Title: ZMO0044 (Sel1 domain protein repeat-containing protein), Zymomonas mobilis

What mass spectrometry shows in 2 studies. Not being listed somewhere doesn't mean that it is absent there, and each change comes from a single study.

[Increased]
  Zymomonas mobilis ZM4 cells grown in minimal medium with glucose vs Zymomonas mobilis ZM4 cells grown in rich medium with glucose; minimal vs rich medium, anaerobic, growth phase: 3.7× (n=3)
  Zymomonas mobilis ZM4 cells grown in minimal medium with glucose vs Zymomonas mobilis ZM4 cells grown in rich medium with glucose; minimal vs rich medium, anaerobic, stationary phase: quantified only in MMG anaerobic stationary (n=3)

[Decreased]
  Zymomonas mobilis ZM4 cultures in minimal glucose medium; oxygen exposure for 120 min vs anaerobic time zero: 2.3× (n=3)